== Proteins co-purifying with human CCT1 translated alone in rabbit reticulocyte lysate ==

The cytosolic chaperonin CCT (TRiC) is a two-ring complex built from eight related subunits, CCT1 to CCT8. When one subunit is made without its partners it stays unassembled (an orphan) and is targeted for degradation. Here human CCT1 carrying a TwinStrep tag was translated in rabbit reticulocyte lysate and purified on StrepTactin under native conditions, then compared with mock translations that had no template. Spectra were matched to human sequences, so co-purifying rabbit proteins are reported under their human names.

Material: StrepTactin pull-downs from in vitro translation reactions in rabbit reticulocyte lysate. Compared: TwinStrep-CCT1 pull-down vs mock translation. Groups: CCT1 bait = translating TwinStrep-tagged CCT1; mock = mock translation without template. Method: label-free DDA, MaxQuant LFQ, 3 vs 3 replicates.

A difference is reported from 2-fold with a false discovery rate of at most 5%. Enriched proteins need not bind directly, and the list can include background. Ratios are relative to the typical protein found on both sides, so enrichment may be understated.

Of 174 proteins tested, 71 were enriched.

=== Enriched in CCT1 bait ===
T-complex protein 1 subunit alpha (TCP1) [10000x, 3/3 agree, q=5e-14]
T-complex protein 1 subunit beta (CCT2) [18x, 3/3 agree, q=0.0005]
T-complex protein 1 subunit delta (CCT4) [12x, 3/3 agree, q=3e-06]
Small ribosomal subunit protein eS8 (RPS8) [8.8x, 3/3 agree, q=3e-06]
Eukaryotic translation initiation factor 3 subunit F (EIF3F) [8.4x, 3/3 agree, q=1e-05]
Small ribosomal subunit protein eS1 (RPS3A) [6.8x, 3/3 agree, q=2e-07]
T-complex protein 1 subunit gamma (CCT3) [6.2x, 3/3 agree, q=0.0002]
Small ribosomal subunit protein uS3 (RPS3) [6x, 3/3 agree, q=2e-06]
Small ribosomal subunit protein uS13 (RPS18) [5.9x, 3/3 agree, q=5e-05]
Multifunctional protein CAD (CAD) [5.9x, 3/3 agree, q=1e-06]
Small ribosomal subunit protein uS9 (RPS16) [5.6x, 3/3 agree, q=2e-07]
Small ribosomal subunit protein uS15 (RPS13) [5.1x, 3/3 agree, q=1e-05]
Small ribosomal subunit protein eS6 (RPS6) [5.1x, 3/3 agree, q=5e-06]
Small ribosomal subunit protein uS5 (RPS2) [4.4x, 3/3 agree, q=5e-06]
T-complex protein 1 subunit eta (CCT7) [4.3x, 3/3 agree, q=0.0003]
Small ribosomal subunit protein eS10 (RPS10) [4.3x, 3/3 agree, q=3e-05]
COP9 signalosome complex subunit 1 (GPS1) [3.6x, 3/3 agree, q=0.0009]
Small ribosomal subunit protein uS2 (RPSA) [3.4x, 3/3 agree, q=0.002]
Small ribosomal subunit protein eS12 (RPS12) [3.2x, 3/3 agree, q=3e-05]
Small ribosomal subunit protein uS10 (RPS20) [3x, 3/3 agree, q=2e-05]
Large ribosomal subunit protein uL30 (RPL7) [2.8x, 3/3 agree, q=9e-05]
Cullin-4A (CUL4A/CUL4B) [2.7x, 3/3 agree, q=0.0005]
Small ribosomal subunit protein eS27 (RPS27/RPS27L) [2.6x, 3/3 agree, q=0.0005]
Casein kinase II subunit alpha (CSNK2A1/CSNK2A3) [2.6x, 3/3 agree, q=0.002]
Large ribosomal subunit protein eL6 (RPL6) [2.1x, 3/3 agree, q=0.004]
Large ribosomal subunit protein eL15 (RPL15) [2x, 3/3 agree, q=0.009]

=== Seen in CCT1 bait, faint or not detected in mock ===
Nucleosome assembly protein 1-like 1 (NAP1L1) [3/3 replicates]
Eukaryotic translation initiation factor 3 subunit C (EIF3C/EIF3CL) [3/3 replicates]
Eukaryotic translation initiation factor 3 subunit A (EIF3A) [3/3 replicates]
Eukaryotic translation initiation factor 2 subunit 3 (EIF2S3/EIF2S3B) [3/3 replicates]
Small ribosomal subunit protein eS4, X isoform (RPS4X) [3/3 replicates]
Beta-arrestin-2 (ARRB2) [3/3 replicates]
Small ribosomal subunit protein RACK1 (RACK1) [3/3 replicates]
Eukaryotic translation initiation factor 3 subunit I (EIF3I) [3/3 replicates]
Eukaryotic translation initiation factor 3 subunit B (EIF3B) [3/3 replicates]
Eukaryotic translation initiation factor 3 subunit E (EIF3E) [3/3 replicates]
Protein ZNRD2 (ZNRD2) [3/3 replicates]
Small ribosomal subunit protein eS19 (RPS19) [3/3 replicates]
Eukaryotic translation initiation factor 3 subunit G (EIF3G) [3/3 replicates]
Glyceraldehyde-3-phosphate dehydrogenase (GAPDH) [3/3 replicates]
Small ribosomal subunit protein uS17 (RPS11) [3/3 replicates]
Small ribosomal subunit protein uS4 (RPS9) [3/3 replicates]
Eukaryotic translation initiation factor 3 subunit D (EIF3D) [3/3 replicates]
Small ribosomal subunit protein uS11 (RPS14) [3/3 replicates]
Large ribosomal subunit protein uL2 (RPL8) [3/3 replicates]
Large ribosomal subunit protein eL22 (RPL22) [3/3 replicates]
Small ribosomal subunit protein uS7 (RPS5) [3/3 replicates]
Eukaryotic translation initiation factor 3 subunit H (EIF3H) [3/3 replicates]
FERM domain-containing protein 4A (FRMD4A) [3/3 replicates]
Probable E3 ubiquitin-protein ligase HERC1 (HERC1) [3/3 replicates]
T-complex protein 1 subunit epsilon (CCT5) [3/3 replicates]
Eukaryotic translation initiation factor 3 subunit J (EIF3J) [3/3 replicates]
Eukaryotic translation initiation factor 3 subunit M (EIF3M) [3/3 replicates]
Large ribosomal subunit protein uL1 (RPL10A) [3/3 replicates]
Probable aminopeptidase NPEPL1 (NPEPL1) [3/3 replicates]
Small ribosomal subunit protein uS8 (RPS15A) [3/3 replicates]
Small ribosomal subunit protein eS17 (RPS17) [3/3 replicates]
DDB1- and CUL4-associated factor 11 (DCAF11) [3/3 replicates]
T-complex protein 1 subunit theta (CCT8) [3/3 replicates]
Large ribosomal subunit protein uL4 (RPL4) [3/3 replicates]
Eukaryotic translation initiation factor 2 subunit 2 (EIF2S2) [3/3 replicates]
Large ribosomal subunit protein uL16 (RPL10/RPL10L) [3/3 replicates]
Large ribosomal subunit protein eL19 (RPL19) [3/3 replicates]
Eukaryotic translation initiation factor 2 subunit 1 (EIF2S1) [3/3 replicates]
RCC1 and BTB domain-containing protein 1 (RCBTB1) [3/3 replicates]
Large ribosomal subunit protein uL11 (RPL12) [3/3 replicates]
Small ribosomal subunit protein eS7 (RPS7) [3/3 replicates]
ATP-binding cassette sub-family E member 1 (ABCE1) [3/3 replicates]
Eukaryotic translation initiation factor 3 subunit K (EIF3K) [3/3 replicates]
Large ribosomal subunit protein eL18 (RPL18) [3/3 replicates]
Ras-related protein Rab-10 (RAB10) [3/3 replicates]

Besides the bait, many small ribosomal subunit proteins and several eIF3 subunits co-purify, pointing to association with translation machinery in the lysate. The CCT adaptor ZNRD2 was detected only with the bait, and other CCT subunits are only modestly enriched compared with the bait, consistent with CCT1 being largely unassembled.